Cytochrome c oxidase assembly protein COX20, mitochondrial (Cox20), Rattus norvegicus

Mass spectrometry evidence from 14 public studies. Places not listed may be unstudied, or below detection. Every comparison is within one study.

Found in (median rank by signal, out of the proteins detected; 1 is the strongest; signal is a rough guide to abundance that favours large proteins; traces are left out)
• left ventricle | rank 1100 of 5400 (1 study)
• right ventricle | rank 1500 of 5300 (1 study)
• cardiomyocytes | rank 1400 of 3500 (2 studies, 1200 to 1700)
• heart | rank 1500 of 3200 (6 studies, 810 to 2600)
• right atrium | rank 2300 of 5700 (1 study)
• left atrium | rank 2600 of 5600 (1 study)
• INS-1E cells | rank 3800 of 10000 (1 study)
• cultured neuronal cells | rank 3300 of 6300 (1 study)
• cerebellum molecular layer | rank 3500 of 5100 (1 study)
• neurointermediate lobe of pituitary | rank 4700 of 7800 (1 study)
• primitive heart tube | rank 4900 of 7100 (1 study)

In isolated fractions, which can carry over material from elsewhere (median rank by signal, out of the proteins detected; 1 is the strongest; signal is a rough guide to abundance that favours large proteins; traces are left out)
• INS-1E cells, membranes | rank 2400 of 9300 (1 study)

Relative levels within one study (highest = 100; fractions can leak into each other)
• left ventricle 100, right ventricle 53, right atrium 23, left atrium 19
• fractions of INS-1E cells: membranes 100, whole 62, nucleus 49

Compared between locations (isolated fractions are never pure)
• Rattus norvegicus; cardiac fibroblasts vs cardiomyocytes: 4.7x lower (n=3)
• heart tissue of rats; left atrium vs left ventricle: 5.3x lower (n=3)
• heart tissue of rats; right atrium vs right ventricle: 2.3x lower (n=3)